**AOX1 Aldehyde oxidase, Gallus gallus**

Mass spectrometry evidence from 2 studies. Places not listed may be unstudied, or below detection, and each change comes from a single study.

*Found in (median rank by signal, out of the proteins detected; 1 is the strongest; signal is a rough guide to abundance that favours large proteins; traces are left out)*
- chondrogenic micromass culture: #4000 of 5900 (1 study)

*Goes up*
- day 15 vs day 1 of chondrogenic culture [chondrogenic micromass cultures from chicken embryonic limb bud chondroprogenitor cells]: 5.9× (n=3)

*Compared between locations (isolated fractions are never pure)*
- migrasomes (collagen) vs cell body [Gallus gallus embryo cells]: 1.4× lower (n=3)